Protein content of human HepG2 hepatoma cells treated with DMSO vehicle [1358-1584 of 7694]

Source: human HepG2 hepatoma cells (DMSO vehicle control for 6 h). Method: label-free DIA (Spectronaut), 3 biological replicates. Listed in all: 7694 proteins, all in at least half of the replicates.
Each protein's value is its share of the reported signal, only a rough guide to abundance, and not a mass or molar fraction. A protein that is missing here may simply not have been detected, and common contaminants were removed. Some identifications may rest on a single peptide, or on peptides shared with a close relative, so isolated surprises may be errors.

gene	protein	abundance (ppm)
EIF2A	Eukaryotic translation initiation factor 2A	110
FADS2	Acyl-CoA 6-desaturase	110
WARS1	Tryptophan--tRNA ligase, cytoplasmic	110
CHCHD2	Coiled-coil-helix-coiled-coil-helix domain-containing protein 2	110
LRRC57	Leucine-rich repeat-containing protein 57	110
SNX3	Sorting nexin-3	110
EIF4G3	Eukaryotic translation initiation factor 4 gamma 3	110
TOMM70	Mitochondrial import receptor subunit TOM70	100
DNAJC10	DnaJ homolog subfamily C member 10	100
ACTR1A	Alpha-centractin	100
FXR2	RNA-binding protein FXR2	100
PPAT	Amidophosphoribosyltransferase	100
RSU1	Ras suppressor protein 1	100
ERLEC1	Endoplasmic reticulum lectin 1	100
SELENOI	Ethanolaminephosphotransferase 1	100
DPM1	Dolichol-phosphate mannosyltransferase subunit 1	100
MRPS22	Small ribosomal subunit protein mS22	100
MSI2	RNA-binding protein Musashi homolog 2	100
MARCKSL1	MARCKS-related protein	100
COPS4	COP9 signalosome complex subunit 4	100
TPP1	Tripeptidyl-peptidase 1	100
TCEA3	Transcription elongation factor A protein 3	100
CHCHD3	MICOS complex subunit MIC19	100
ARHGAP17	Rho GTPase-activating protein 17	100
KPNA6	Importin subunit alpha-7	100
GALE	UDP-glucose 4-epimerase	100
SGPL1	Sphingosine-1-phosphate lyase 1	100
MRPL15	Large ribosomal subunit protein uL15m	100
KYNU	Kynureninase	100
TBCA	Tubulin-specific chaperone A	100
AFG3L2	Mitochondrial inner membrane m-AAA protease component AFG3L2	100
DDI2	Protein DDI1 homolog 2	100
GNL3	Guanine nucleotide-binding protein-like 3	100
ZC3HAV1	Zinc finger CCCH-type antiviral protein 1	100
MRPL17	Large ribosomal subunit protein bL17m	100
DDX47	Probable ATP-dependent RNA helicase DDX47	100
PREB	Guanine nucleotide-exchange factor SEC12	100
RAB21	Ras-related protein Rab-21	100
PNP	Purine nucleoside phosphorylase	100
AP2A1	AP-2 complex subunit alpha-1	100
SERF2	Small EDRK-rich factor 2	100
UBAP2L	Ubiquitin-associated protein 2-like	100
AAMP	Angio-associated migratory cell protein	100
DAP3	Small ribosomal subunit protein mS29	100
GPD1	Glycerol-3-phosphate dehydrogenase [NAD(+)], cytoplasmic	100
NCBP1	Nuclear cap-binding protein subunit 1	100
MRPL19	Large ribosomal subunit protein bL19m	100
SRP72	Signal recognition particle subunit SRP72	100
UGT2B7	UDP-glucuronosyltransferase 2B7	100
EIF2B5	Translation initiation factor eIF2B subunit epsilon	100
BAG2	BAG family molecular chaperone regulator 2	100
PCBD1	Pterin-4-alpha-carbinolamine dehydratase	100
MRPL47	Large ribosomal subunit protein uL29m	100
GNL1	Guanine nucleotide-binding protein-like 1	100
PCYT1B	Choline-phosphate cytidylyltransferase B	100
AGRN	Agrin	100
PTPN1	Tyrosine-protein phosphatase non-receptor type 1	100
XPO1	Exportin-1	100
EDC4	Enhancer of mRNA-decapping protein 4	100
DENR	Density-regulated protein	100
C2orf72	Uncharacterized protein C2orf72	100
PABPC1L	Polyadenylate-binding protein 1-like	100
UMPS	Uridine 5'-monophosphate synthase	100
LRRIQ1	Leucine-rich repeat- and IQ domain-containing protein 1	100
GCDH	Glutaryl-CoA dehydrogenase, mitochondrial	100
OGFR	Opioid growth factor receptor	100
ADD1	Alpha-adducin	100
C11orf98	Uncharacterized protein C11orf98	100
P3H1	Prolyl 3-hydroxylase 1	99
SLC35B2	Adenosine 3'-phospho 5'-phosphosulfate transporter 1	99
DHX30	ATP-dependent RNA helicase DHX30	99
TXLNA	Alpha-taxilin	99
CNOT1	CCR4-NOT transcription complex subunit 1	99
BCAP31	B-cell receptor-associated protein 31	99
PPP4C	Serine/threonine-protein phosphatase 4 catalytic subunit	99
MSH2	DNA mismatch repair protein Msh2	99
GALNT2	Polypeptide N-acetylgalactosaminyltransferase 2	99
SYPL1	Synaptophysin-like protein 1	99
RAP1A	Ras-related protein Rap-1A	99
CCDC47	PAT complex subunit CCDC47	99
MRPS27	Small ribosomal subunit protein mS27	99
PLS3	Plastin-3	99
XPO5	Exportin-5	98
SEC61G	Protein transport protein Sec61 subunit gamma	98
GSTT1	Glutathione S-transferase theta-1	98
PPP2R5D	Serine/threonine-protein phosphatase 2A 56 kDa regulatory subunit delta isoform	98
PTRH2	Peptidyl-tRNA hydrolase 2, mitochondrial	98
TIMM44	Mitochondrial import inner membrane translocase subunit TIM44	98
GCLC	Glutamate--cysteine ligase catalytic subunit	98
PHYHIPL	Phytanoyl-CoA hydroxylase-interacting protein-like	98
CLIP2	CAP-Gly domain-containing linker protein 2	98
SDF2L1	Stromal cell-derived factor 2-like protein 1	97
RTRAF	RNA transcription, translation and transport factor protein	97
SEC24A	Protein transport protein Sec24A	97
MRPL11	Large ribosomal subunit protein uL11m	97
VPS29	Vacuolar protein sorting-associated protein 29	97
ATP5MK	ATP synthase F(0) complex subunit k, mitochondrial	97
DUT	Deoxyuridine 5'-triphosphate nucleotidohydrolase, mitochondrial	97
MARCKS	Myristoylated alanine-rich C-kinase substrate	97
EMC1	ER membrane protein complex subunit 1	97
LMO7	LIM domain only protein 7	97
MRPL1	Large ribosomal subunit protein uL1m	96
AGK	Acylglycerol kinase, mitochondrial	96
EDC3	Enhancer of mRNA-decapping protein 3	96
SVIL	Supervillin	96
RBM12	RNA-binding protein 12	96
UBE2M	NEDD8-conjugating enzyme Ubc12	96
ATP6V0D1	V-type proton ATPase subunit d 1	96
GTPBP4	GTP-binding protein 4	96
THYN1	Thymocyte nuclear protein 1	96
NUTF2	Nuclear transport factor 2	96
TUBG1	Tubulin gamma-1 chain	96
MPST	3-mercaptopyruvate sulfurtransferase	95
COX20	Cytochrome c oxidase assembly protein COX20, mitochondrial	95
UQCR10	Cytochrome b-c1 complex subunit 9	95
ABCB1	ATP-dependent translocase ABCB1	95
NDUFS4	NADH dehydrogenase [ubiquinone] iron-sulfur protein 4, mitochondrial	95
MCM7	DNA replication licensing factor MCM7	95
SMNDC1	Survival of motor neuron-related-splicing factor 30	95
GFUS	GDP-L-fucose synthase	95
SNX1	Sorting nexin-1	95
ILKAP	Integrin-linked kinase-associated serine/threonine phosphatase 2C	95
FUBP3	Far upstream element-binding protein 3	95
ADAR	Double-stranded RNA-specific adenosine deaminase	95
MTAP	S-methyl-5'-thioadenosine phosphorylase	95
SHPK	Sedoheptulokinase	95
NAXE	NAD(P)H-hydrate epimerase	94
TMED2	Transmembrane emp24 domain-containing protein 2	94
EHD1	EH domain-containing protein 1	94
TSFM	Elongation factor Ts, mitochondrial	94
ARPP19	cAMP-regulated phosphoprotein 19	94
ACOT13	Acyl-coenzyme A thioesterase 13	94
RCC2	Protein RCC2	94
TTC38	Tetratricopeptide repeat protein 38	94
EEA1	Early endosome antigen 1	93
TMED7	Transmembrane emp24 domain-containing protein 7	93
RPLP0P6	Putative ribosomal protein uL10-like	93
ITGB1	Integrin beta-1	93
WFS1	Wolframin	93
POLDIP3	Polymerase delta-interacting protein 3	93
CYB5A	Cytochrome b5	93
BYSL	Bystin	93
CERS2	Ceramide synthase 2	93
PYCR2	Pyrroline-5-carboxylate reductase 2	93
PLIN3	Perilipin-3	93
ASPH	Aspartyl/asparaginyl beta-hydroxylase	93
TWF1	Twinfilin-1	93
NUCKS1	Nuclear ubiquitous casein and cyclin-dependent kinase substrate 1	92
POLR2B	DNA-directed RNA polymerase II subunit RPB2	92
LYPLA2	Acyl-protein thioesterase 2	92
COPE	Coatomer subunit epsilon	92
TCEA2	Transcription elongation factor A protein 2	92
DERA	Deoxyribose-phosphate aldolase	92
AFDN	Afadin	92
QTRT1	Queuine tRNA-ribosyltransferase catalytic subunit 1	92
CTNND1	Catenin delta-1	92
CMC1	COX assembly mitochondrial protein homolog	92
DHRS4	Dehydrogenase/reductase SDR family member 4	92
FAHD2A	Oxaloacetate tautomerase FAHD2A, mitochondrial	92
BAG6	Large proline-rich protein BAG6	91
HEXA	Beta-hexosaminidase subunit alpha	91
SBDS	Ribosome maturation protein SBDS	91
AP3B1	AP-3 complex subunit beta-1	91
CYB5B	Cytochrome b5 type B	91
LETM1	Mitochondrial proton/calcium exchanger protein	91
PES1	Pescadillo homolog	91
GNAI3	Guanine nucleotide-binding protein G(i) subunit alpha-3	91
CFAP20	Cilia- and flagella-associated protein 20	91
HAGH	Hydroxyacylglutathione hydrolase, mitochondrial	91
SEC24D	Protein transport protein Sec24D	91
TRA2A	Transformer-2 protein homolog alpha	90
GGH	Gamma-glutamyl hydrolase	90
IK	Protein Red	90
SRSF4	Serine/arginine-rich splicing factor 4	90
ROMO1	Reactive oxygen species modulator 1	90
SQLE	Squalene monooxygenase	90
OXSR1	Serine/threonine-protein kinase OSR1	90
TIMM13	Mitochondrial import inner membrane translocase subunit Tim13	90
PSME3	Proteasome activator complex subunit 3	90
NDUFB9	NADH dehydrogenase [ubiquinone] 1 beta subcomplex subunit 9	90
SPCS1	Signal peptidase complex subunit 1	90
DUSP9	Dual specificity protein phosphatase 9	90
FAM120A	Constitutive coactivator of PPAR-gamma-like protein 1	90
AASS	Alpha-aminoadipic semialdehyde synthase, mitochondrial	89
HEXB	Beta-hexosaminidase subunit beta	89
WDR18	WD repeat-containing protein 18	89
NDUFB3	NADH dehydrogenase [ubiquinone] 1 beta subcomplex subunit 3	89
SMYD5	Protein-lysine N-trimethyltransferase SMYD5	89
MRPL38	Large ribosomal subunit protein mL38	89
TOR1AIP1	Torsin-1A-interacting protein 1	89
FIP1L1	Pre-mRNA 3'-end-processing factor FIP1	89
CIRBP	Cold-inducible RNA-binding protein	89
AP3M1	AP-3 complex subunit mu-1	88
NPLOC4	Nuclear protein localization protein 4 homolog	88
CRTAP	Cartilage-associated protein	88
MRPS6	Small ribosomal subunit protein bS6m	88
PRRC2C	Protein PRRC2C	88
PACSIN3	Protein kinase C and casein kinase substrate in neurons protein 3	88
PRKAR1A	cAMP-dependent protein kinase type I-alpha regulatory subunit	88
LPCAT2	Lysophosphatidylcholine acyltransferase 2	88
AP1S1	AP-1 complex subunit sigma-1A	88
ARPC5	Actin-related protein 2/3 complex subunit 5	88
UAP1L1	UDP-N-acetylhexosamine pyrophosphorylase-like protein 1	88
MRPL46	Large ribosomal subunit protein mL46	87
PPT1	Palmitoyl-protein thioesterase 1	87
SF3B4	Splicing factor 3B subunit 4	87
COPS3	COP9 signalosome complex subunit 3	87
HEBP1	Heme-binding protein 1	87
BHMT	Betaine--homocysteine S-methyltransferase 1	87
AK1	Adenylate kinase isoenzyme 1	87
CELF1	CUGBP Elav-like family member 1	87
UCHL5	Ubiquitin carboxyl-terminal hydrolase isozyme L5	87
KPNA4	Importin subunit alpha-3	87
SACM1L	Phosphatidylinositol-3-phosphatase SAC1	87
STAU2	Double-stranded RNA-binding protein Staufen homolog 2	87
PDHX	Pyruvate dehydrogenase protein X component, mitochondrial	87
ANXA7	Annexin A7	87
FTSJ3	pre-rRNA 2'-O-ribose RNA methyltransferase FTSJ3	87
PSMG1	Proteasome assembly chaperone 1	87
STRAP	Serine-threonine kinase receptor-associated protein	87
EXOSC6	Exosome complex component MTR3	87
LYZ	Lysozyme C	87
NUBP1	Cytosolic Fe-S cluster assembly factor NUBP1	87
AGO1	Protein argonaute-1	87
MAVS	Mitochondrial antiviral-signaling protein	87
LRRK1	Leucine-rich repeat serine/threonine-protein kinase 1	87
EIF3L	Eukaryotic translation initiation factor 3 subunit L	86